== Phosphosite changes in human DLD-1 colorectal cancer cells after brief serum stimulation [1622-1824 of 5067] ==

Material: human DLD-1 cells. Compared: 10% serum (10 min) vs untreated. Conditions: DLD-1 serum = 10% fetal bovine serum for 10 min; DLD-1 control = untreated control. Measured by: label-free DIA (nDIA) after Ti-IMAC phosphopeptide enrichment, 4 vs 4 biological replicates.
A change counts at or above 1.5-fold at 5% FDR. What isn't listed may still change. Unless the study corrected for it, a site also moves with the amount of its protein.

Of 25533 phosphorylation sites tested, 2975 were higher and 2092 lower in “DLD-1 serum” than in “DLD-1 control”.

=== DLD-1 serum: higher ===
Angiomotin-like protein 2 (AMOTL2 S610) [Q9Y2J4]: 7.6x, q=0.01; GTP-binding protein Di-Ras2 (DIRAS2 Y36) [Q96HU8]: 7.6x, q=0.02; Protein Wiz (WIZ S1151) [O95785]: 7.6x, q=0.004; Protein tyrosine phosphatase domain-containing protein 1 (PTPDC1 S392) [A2A3K4]: 7.6x, q=0.001; Protein phosphatase 1 regulatory subunit 12A (PPP1R12A S695) [O14974]: 7.6x, q=0.003; ADP-ribosylation factor-binding protein GGA3 (GGA3 S559) [Q9NZ52]: 7.5x, q=0.03; Poly(A) polymerase gamma (PAPOLG S525) [Q9BWT3]: 7.5x, q=9e-06; Krueppel-like factor 5 (KLF5 S116) [Q13887]: 7.5x, q=0.009; Zinc finger transcription factor Trps1 (TRPS1 Y806) [Q9UHF7]: 7.5x, q=0.0007.
NFATC2-interacting protein (NFATC2IP S390) [Q8NCF5]: 7.5x, q=0.0006; Zinc finger CCCH domain-containing protein 13 (ZC3H13 S238) [Q5T200]: 7.5x, q=0.004; Nck-associated protein 5-like (NCKAP5L S767) [Q9HCH0]: 7.4x, q=0.002; DDB1- and CUL4-associated factor 15 (DCAF15 S359) [Q66K64]: 7.4x, q=9e-05; Proliferation marker protein Ki-67 (MKI67 S507) [P46013]: 7.4x, q=4e-05; Nuclear factor NF-kappa-B p100 subunit (NFKB2 S161) [Q00653]: 7.4x, q=0.001; Protein kinase C delta type (PRKCD S304) [Q05655]: 7.4x, q=0.04; Histone-lysine N-methyltransferase 2B (KMT2B S1890) [Q9UMN6]: 7.4x, q=5e-06; Zinc finger protein 687 (ZNF687 S140) [Q8N1G0]: 7.4x, q=0.001.
Lamina-associated polypeptide 2, isoform alpha (TMPO S354) [P42166]: 7.4x, q=0.005; Zinc finger protein 687 (ZNF687 T137) [Q8N1G0]: 7.4x, q=0.001; Fibrosin-1-like protein (FBRSL1 S728) [Q9HCM7]: 7.3x, q=0.03; CUB domain-containing protein 1 (CDCP1 S797) [Q9H5V8]: 7.3x, q=4e-06; Transcription initiation factor TFIID subunit 8 (TAF8 T130) [Q7Z7C8]: 7.3x, q=0.02; Nuclear receptor corepressor 2 (NCOR2 Y2045) [Q9Y618]: 7.3x, q=0.02; 6-phosphofructo-2-kinase/fructose-2,6-bisphosphatase 2 (PFKFB2 Y482) [O60825]: 7.3x, q=0.03; Importin-9 (IPO9 T897) [Q96P70]: 7.3x, q=0.02; PDZ and LIM domain protein 2 (PDLIM2 S137) [Q96JY6]: 7.3x, q=9e-05.
Vezatin (VEZT Y692) [Q9HBM0]: 7.3x, q=0.02; Rho GTPase-activating protein 21 (ARHGAP21 S755) [Q5T5U3]: 7.2x, q=0.01; Ras GTPase-activating-like protein IQGAP2 (IQGAP2 S16) [Q13576]: 7.2x, q=1e-05; SURP and G-patch domain-containing protein 2 (SUGP2 S315) [Q8IX01]: 7.2x, q=0.003; Histone acetyltransferase KAT6A (KAT6A S1089) [Q92794]: 7.2x, q=0.0003; Nuclear receptor coactivator 6 (NCOA6 S884) [Q14686]: 7.2x, q=0.04; Coronin-2A (CORO2A S423) [Q92828]: 7.2x, q=0.003; RAC-alpha serine/threonine-protein kinase (AKT1 S473) [P31749]: 7.2x, q=0.05; Polymerase delta-interacting protein 3 (POLDIP3 S383) [Q9BY77]: 7.1x, q=0.004.
Stromal interaction molecule 2 (STIM2 S697) [Q9P246]: 7.1x, q=9e-05; PHD finger protein 14 (PHF14 S835) [O94880]: 7.1x, q=0.002; Threonylcarbamoyladenosine tRNA methylthiotransferase (CDKAL1 T400) [Q5VV42]: 7.1x, q=0.01; Zinc finger protein 40 (HIVEP1 S1000) [P15822]: 7.1x, q=0.02; Rho GTPase-activating protein 29 (ARHGAP29 S1144) [Q52LW3]: 7.1x, q=0.01; Calcineurin-binding protein cabin-1 (CABIN1 S2159) [Q9Y6J0]: 7.1x, q=0.0007; TBC1 domain family member 2B (TBC1D2B S473) [Q9UPU7]: 7.1x, q=0.0003; Ribosome biogenesis protein SLX9 homolog (SLX9 T138) [Q9NSI2]: 7.1x, q=0.002; Beta/gamma crystallin domain-containing protein 1 (CRYBG1 S1133) [Q9Y4K1]: 7.1x, q=3e-05.
E3 ubiquitin-protein ligase MYCBP2 (MYCBP2 S125) [O75592]: 7x, q=0.03; Pleckstrin homology-like domain family B member 2 (PHLDB2 S212) [Q86SQ0]: 7x, q=4e-06; Sentrin-specific protease 3 (SENP3 S44) [Q9H4L4]: 7x, q=0.009; Microtubule-associated protein 1A (MAP1A S605) [P78559]: 7x, q=0.02; Methyl-CpG-binding domain protein 4 (MBD4 S318) [O95243]: 7x, q=0.002; Epidermal growth factor receptor kinase substrate 8 (EPS8 T629) [Q12929]: 7x, q=3e-05; Inactive rhomboid protein 1 (RHBDF1 S346) [Q96CC6]: 7x, q=0.002; Protein PRRC2A (PRRC2A S1788) [P48634]: 6.9x, q=2e-05; E3 SUMO-protein ligase RanBP2 (RANBP2 S1715) [P49792]: 6.9x, q=0.001.
E3 SUMO-protein ligase RanBP2 (RANBP2 S1597) [P49792]: 6.9x, q=0.001; E3 SUMO-protein ligase RanBP2 (RANBP2 S1656) [P49792]: 6.9x, q=0.001; Outer kinetochore KNL1 complex subunit KNL1 (KNL1 T1042) [Q8NG31]: 6.9x, q=0.0001; Leucine-rich repeat flightless-interacting protein 2 (LRRFIP2 S582) [Q9Y608]: 6.9x, q=0.0006; SUN domain-containing protein 1 (SUN1 S100) [O94901]: 6.9x, q=0.03; Torsin-1A-interacting protein 1 (TOR1AIP1 S154) [Q5JTV8]: 6.9x, q=0.03; Protein polybromo-1 (PBRM1 S39) [Q86U86]: 6.9x, q=0.005; KAT8 regulatory NSL complex subunit 1 (KANSL1 S827) [Q7Z3B3]: 6.8x, q=0.03; Pleckstrin homology-like domain family B member 2 (PHLDB2 S468) [Q86SQ0]: 6.8x, q=4e-06.
Swi5-dependent recombination DNA repair protein 1 homolog (SFR1 S61) [Q86XK3]: 6.8x, q=0.009; FERM domain-containing protein 5 (FRMD5 T466) [Q7Z6J6]: 6.8x, q=0.0002; Pericentriolar material 1 protein (PCM1 S1318) [Q15154]: 6.8x, q=0.002; CDK5 and ABL1 enzyme substrate 1 (CABLES1 S418) [Q8TDN4]: 6.8x, q=0.003; Calcium/calmodulin-dependent protein kinase kinase 2 (CAMKK2 T154) [Q96RR4]: 6.8x, q=0.002; Retinoblastoma-associated protein (RB1 S834) [P06400]: 6.8x, q=0.01; Disks large homolog 5 (DLG5 Y990) [Q8TDM6]: 6.8x, q=0.05; Rho guanine nucleotide exchange factor 11 (ARHGEF11 S556) [O15085]: 6.8x, q=6e-05; SH3 domain-binding protein 4 (SH3BP4 S271) [Q9P0V3]: 6.8x, q=5e-05.
Plakophilin-3 (PKP3 S92) [Q9Y446]: 6.7x, q=0.05; WD repeat and HMG-box DNA-binding protein 1 (WDHD1 S374) [O75717]: 6.7x, q=7e-05; Myb-related protein B (MYBL2 S585) [P10244]: 6.7x, q=0.001; Neuroblast differentiation-associated protein AHNAK (AHNAK S5386) [Q09666]: 6.7x, q=3e-06; Cip1-interacting zinc finger protein (CIZ1 T567) [Q9ULV3]: 6.7x, q=5e-05; Intermembrane lipid transfer protein VPS13C (VPS13C S3753) [Q709C8]: 6.7x, q=0.02; B2 bradykinin receptor (BDKRB2 S366) [P30411]: 6.7x, q=0.05; UTP--glucose-1-phosphate uridylyltransferase (UGP2 T51) [Q16851]: 6.7x, q=0.05; Transcription initiation factor TFIID subunit 7 (TAF7 S171) [Q15545]: 6.7x, q=5e-05.
RING finger protein 214 (RNF214 S200) [Q8ND24]: 6.7x, q=0.04; Zinc finger RNA-binding protein (ZFR T550) [Q96KR1]: 6.6x, q=0.0007; PDZ domain-containing protein 8 (PDZD8 S957) [Q8NEN9]: 6.6x, q=0.005; RNA-binding protein 28 (RBM28 S644) [Q9NW13]: 6.6x, q=0.008; Ribosomal protein S6 kinase alpha-4 (RPS6KA4 S343) [O75676]: 6.6x, q=0.02; Histone-lysine N-methyltransferase 2C (KMT2C S2068) [Q8NEZ4]: 6.6x, q=0.0004; Microtubule-associated serine/threonine-protein kinase 2 (MAST2 S204) [Q6P0Q8]: 6.6x, q=0.002; Sacsin (SACS S1779) [Q9NZJ4]: 6.6x, q=8e-05; Transcriptional-regulating factor 1 (TRERF1 Y708) [Q96PN7]: 6.6x, q=0.03.
TATA element modulatory factor (TMF1 S542) [P82094]: 6.6x, q=0.02; G patch domain-containing protein 2-like (GPATCH2L S137) [Q9NWQ4]: 6.6x, q=0.02; KH domain-containing RNA-binding protein QKI (QKI T245) [Q96PU8]: 6.5x, q=0.05; Transcription factor HES-1 (HES1 T24) [Q14469]: 6.5x, q=0.0002; Lysine-specific demethylase 3B (KDM3B S798) [Q7LBC6]: 6.5x, q=9e-06; DNA-binding protein inhibitor ID-2 (ID2 S14) [Q02363]: 6.5x, q=4e-06; Protein FAM83B (FAM83B T583) [Q5T0W9]: 6.5x, q=0.002; Chromodomain-helicase-DNA-binding protein 7 (CHD7 S2533) [Q9P2D1]: 6.5x, q=0.0008; Ubiquitin-associated protein 2-like (UBAP2L T844) [Q14157]: 6.5x, q=7e-05.
Serine/threonine-protein kinase MARK1 (MARK1 S49) [Q9P0L2]: 6.5x, q=0.02; Structure-specific endonuclease subunit SLX4 (SLX4 S201) [Q8IY92]: 6.5x, q=0.009.

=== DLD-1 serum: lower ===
Zinc finger CCCH domain-containing protein 15 (ZC3H15 S360) [Q8WU90]: 4x, q=0.04; Protein FAM171A1 (FAM171A1 S544) [Q5VUB5]: 4x, q=0.002; Dual E2 ubiquitin-conjugating enzyme/E3 ubiquitin-protein ligase BIRC6 (BIRC6 T3931) [Q9NR09]: 3.9x, q=0.006; SH2 domain-containing adapter protein B (SHB T172) [Q15464]: 3.9x, q=0.04; Ubiquitin carboxyl-terminal hydrolase 32 (USP32 S1371) [Q8NFA0]: 3.9x, q=0.002; Integrin beta-4 (ITGB4 S1208) [P16144]: 3.9x, q=0.008; GRB10-interacting GYF protein 1 (GIGYF1 S137) [O75420]: 3.9x, q=0.003; Myosin light chain kinase, smooth muscle (MYLK S1776) [Q15746]: 3.9x, q=0.02; Flap endonuclease GEN homolog 1 (GEN1 S893) [Q17RS7]: 3.9x, q=0.02.
Palladin (PALLD S684) [Q8WX93]: 3.9x, q=0.002; Inactive rhomboid protein 1 (RHBDF1 S51) [Q96CC6]: 3.9x, q=0.01; E3 ubiquitin-protein ligase HUWE1 (HUWE1 S3373) [Q7Z6Z7]: 3.9x, q=0.05; Synaptojanin-1 (SYNJ1 S1464) [O43426]: 3.9x, q=0.008; Glutathione S-transferase P (GSTP1 S43) [P09211]: 3.9x, q=0.02; Death domain-associated protein 6 (DAXX S668) [Q9UER7]: 3.9x, q=0.006; Small ribosomal subunit protein RACK1 (RACK1 S161) [P63244]: 3.9x, q=0.004; SLAIN motif-containing protein 2 (SLAIN2 S543) [Q9P270]: 3.9x, q=0.05; KAT8 regulatory NSL complex subunit 1 (KANSL1 S994) [Q7Z3B3]: 3.9x, q=0.02.
Serine/arginine repetitive matrix protein 2 (SRRM2 S1064) [Q9UQ35]: 3.9x, q=0.05; Protein FAM117B (FAM117B S194) [Q6P1L5]: 3.9x, q=0.04; Signal recognition particle 14 kDa protein (SRP14 S25) [P37108]: 3.9x, q=0.02; Heterogeneous nuclear ribonucleoprotein L-like (HNRNPLL S415) [Q8WVV9]: 3.8x, q=0.002; RNA exonuclease 1 homolog (REXO1 S913) [Q8N1G1]: 3.8x, q=0.007; Cytospin-B (SPECC1 S826) [Q5M775]: 3.8x, q=0.02; Misshapen-like kinase 1 (MINK1 T809) [Q8N4C8]: 3.8x, q=0.01; PDZ domain-containing protein 8 (PDZD8 S967) [Q8NEN9]: 3.8x, q=0.03; Ras GTPase-activating protein nGAP (RASAL2 S708) [Q9UJF2]: 3.8x, q=0.0009.
Neuroblast differentiation-associated protein AHNAK (AHNAK S3294) [Q09666]: 3.8x, q=0.008; Alkaline phosphatase, placental type (ALPP S114) [P05187]: 3.8x, q=0.02; Rapamycin-insensitive companion of mTOR (RICTOR S1313) [Q6R327]: 3.8x, q=0.04; Semaphorin-4C (SEMA4C S772) [Q9C0C4]: 3.8x, q=0.04; Cullin-9 (CUL9 S286) [Q8IWT3]: 3.8x, q=0.03; Ras GTPase-activating protein nGAP (RASAL2 T941) [Q9UJF2]: 3.8x, q=0.01; Protein FAM193A (FAM193A S393) [P78312]: 3.8x, q=0.008; MYND-type zinc finger-containing chromatin reader ZMYND8 (ZMYND8 S444) [Q9ULU4]: 3.8x, q=0.001; MICAL-like protein 1 (MICALL1 S484) [Q8N3F8]: 3.8x, q=0.03.
Serine/arginine repetitive matrix protein 2 (SRRM2 S2664) [Q9UQ35]: 3.8x, q=0.01; Microtubule-associated protein 4 (MAP4 S696) [P27816]: 3.8x, q=0.001; Neuron navigator 3 (NAV3 S1186) [Q8IVL0]: 3.7x, q=0.02; Treslin (TICRR S838) [Q7Z2Z1]: 3.7x, q=0.005; Zinc finger protein 704 (ZNF704 S97) [Q6ZNC4]: 3.7x, q=0.002; Cell division cycle-associated protein 3 (CDCA3 T212) [Q99618]: 3.7x, q=0.0007; Transmembrane protein 200A (TMEM200A S418) [Q86VY9]: 3.7x, q=0.006; Serine/arginine repetitive matrix protein 1 (SRRM1 S740) [Q8IYB3]: 3.7x, q=0.04; Palmitoyltransferase ZDHHC5 (ZDHHC5 S684) [Q9C0B5]: 3.7x, q=0.02.
Arginine/serine-rich coiled-coil protein 2 (RSRC2 S376) [Q7L4I2]: 3.7x, q=0.02; Keratin, type I cytoskeletal 18 (KRT18 S47) [P05783]: 3.7x, q=0.008; Poly(ADP-ribose) glycohydrolase (PARG S286) [Q86W56]: 3.7x, q=0.03; DNA-directed RNA polymerase I subunit RPA43 (POLR1F T322) [Q3B726]: 3.7x, q=0.02; Proline-rich protein 36 (PRR36 S251) [Q9H6K5]: 3.7x, q=0.03; 55 kDa erythrocyte membrane protein (MPP1 S243) [Q00013]: 3.7x, q=0.02; Adenomatous polyposis coli protein (APC S1360) [P25054]: 3.7x, q=0.01; Ubinuclein-1 (UBN1 S821) [Q9NPG3]: 3.6x, q=0.02; Cytoskeleton-associated protein 2 (CKAP2 T582) [Q8WWK9]: 3.6x, q=0.002.
Cytoskeleton-associated protein 2 (CKAP2 T579) [Q8WWK9]: 3.6x, q=0.002; Non-receptor tyrosine-protein kinase TNK1 (TNK1 T458) [Q13470]: 3.6x, q=0.03; Sickle tail protein homolog (KIAA1217 S326) [Q5T5P2]: 3.6x, q=0.03; Calcium/calmodulin-dependent protein kinase type II subunit alpha (CAMK2A T286) [Q9UQM7]: 3.6x, q=0.02; Son of sevenless homolog 1 (SOS1 S1082) [Q07889]: 3.6x, q=0.003; Pleckstrin homology domain-containing family A member 7 (PLEKHA7 S867) [Q6IQ23]: 3.6x, q=3e-05; Calmodulin-regulated spectrin-associated protein 1 (CAMSAP1 S1196) [Q5T5Y3]: 3.6x, q=0.02; Calcium/calmodulin-dependent protein kinase type II subunit gamma (CAMK2G S311) [Q13555]: 3.6x, q=0.002; U2 snRNP-associated SURP motif-containing protein (U2SURP S37) [O15042]: 3.6x, q=0.005.
Intersectin-2 (ITSN2 S210) [Q9NZM3]: 3.6x, q=0.0001; Protein NDRG1 (NDRG1 S336) [Q92597]: 3.6x, q=0.007; Cyclin-dependent kinase 13 (CDK13 S342) [Q14004]: 3.6x, q=0.05; ATP-dependent RNA helicase DDX3X (DDX3X S606) [O00571]: 3.6x, q=0.003; Heterogeneous nuclear ribonucleoprotein K (HNRNPK S36) [P61978]: 3.6x, q=0.03; ATP-dependent RNA helicase DDX1 (DDX1 S632) [Q92499]: 3.6x, q=0.009; Inactive tyrosine-protein kinase PRAG1 (PRAG1 S53) [Q86YV5]: 3.6x, q=0.04; Chromatin assembly factor 1 subunit A (CHAF1A S310) [Q13111]: 3.6x, q=0.04; Protein Shroom2 (SHROOM2 S897) [Q13796]: 3.6x, q=0.002.
Actin-binding LIM protein 1 (ABLIM1 S455) [O14639]: 3.6x, q=0.008; Actin-binding LIM protein 3 (ABLIM3 S373) [O94929]: 3.6x, q=0.05; PHD and RING finger domain-containing protein 1 (PHRF1 T330) [Q9P1Y6]: 3.6x, q=0.03; Semaphorin-4C (SEMA4C S760) [Q9C0C4]: 3.5x, q=0.05; Axin-2 (AXIN2 T449) [Q9Y2T1]: 3.5x, q=0.03; Translocon-associated protein subunit alpha (SSR1 S268) [P43307]: 3.5x, q=0.003; Disintegrin and metalloproteinase domain-containing protein 17 (ADAM17 S718) [P78536]: 3.5x, q=0.04; Calcium/calmodulin-dependent protein kinase type II subunit delta (CAMK2D S494) [Q13557]: 3.5x, q=0.01; Parathymosin (PTMS S5) [P20962]: 3.5x, q=0.01.
Serine/arginine-rich splicing factor 10 (SRSF10 T92) [O75494]: 3.5x, q=0.005; Unconventional myosin-IXa (MYO9A S2464) [B2RTY4]: 3.5x, q=0.004; DnaJ homolog subfamily A member 1 (DNAJA1 S188) [P31689]: 3.5x, q=0.02; Cell division control protein 6 homolog (CDC6 S74) [Q99741]: 3.5x, q=0.02; General transcription factor 3C polypeptide 2 (GTF3C2 S167) [Q8WUA4]: 3.5x, q=0.007; Meiosis regulator and mRNA stability factor 1 (MARF1 S760) [Q9Y4F3]: 3.5x, q=0.0001; Ankyrin repeat domain-containing protein 12 (ANKRD12 S543) [Q6UB98]: 3.5x, q=0.05; Cytospin-A (SPECC1L S870) [Q69YQ0]: 3.5x, q=0.0005; Transcription factor HIVEP2 (HIVEP2 S406) [P31629]: 3.5x, q=0.009.
Protein FAM83B (FAM83B S803) [Q5T0W9]: 3.4x, q=0.02; Microtubule-associated serine/threonine-protein kinase 3 (MAST3 S782) [O60307]: 3.4x, q=0.04; Microtubule-associated serine/threonine-protein kinase 4 (MAST4 S1397) [O15021]: 3.4x, q=0.01; Histone deacetylase 4 (HDAC4 S210) [P56524]: 3.4x, q=0.01; Zinc finger protein 90 homolog (ZFP90 S406) [Q8TF47]: 3.4x, q=0.02; Leucine-rich repeat and fibronectin type-III domain-containing protein 4 (LRFN4 S585) [Q6PJG9]: 3.4x, q=0.03; MAP/microtubule affinity-regulating kinase 3 (MARK3 T536) [P27448]: 3.4x, q=0.03; Fatty acid synthase (FASN S1174) [P49327]: 3.4x, q=0.005; DNA replication factor Cdt1 (CDT1 T82) [Q9H211]: 3.4x, q=0.01.
Periphilin-1 (PPHLN1 S92) [Q8NEY8]: 3.4x, q=0.007; Serine/threonine-protein kinase PRP4 homolog (PRP4K S366) [Q13523]: 3.4x, q=0.05; Signal recognition particle subunit SRP72 (SRP72 S630) [O76094]: 3.4x, q=0.004.